## IFT140 C333Y versus wild-type IFT140 interactome in human HEK293 cells

IFT140 is part of intraflagellar transport complex A (IFT-A), the machinery for retrograde transport inside cilia. Variants in IFT140 underlie ciliopathies such as Mainzer-Saldino and Jeune syndrome. Strep/Flag-tagged IFT140 carrying C333Y, in the N-terminal WD40 domain, was purified from stably expressing HEK293 cells and compared with the tagged wild-type protein.

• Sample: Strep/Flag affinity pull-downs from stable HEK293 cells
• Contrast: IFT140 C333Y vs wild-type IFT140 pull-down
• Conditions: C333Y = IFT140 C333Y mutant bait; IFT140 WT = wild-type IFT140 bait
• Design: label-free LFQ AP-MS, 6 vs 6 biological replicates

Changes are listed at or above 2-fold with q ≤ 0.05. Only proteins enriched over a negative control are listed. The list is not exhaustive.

Of 2856 proteins compared, 1 was higher and none lower in “C333Y” than in “IFT140 WT”.

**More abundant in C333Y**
• IFT140	3.1x

More IFT140 bait is recovered in the C333Y purifications, while the IFT-A subunits that co-purify do not change significantly. Bait amount depends on each stable line's expression.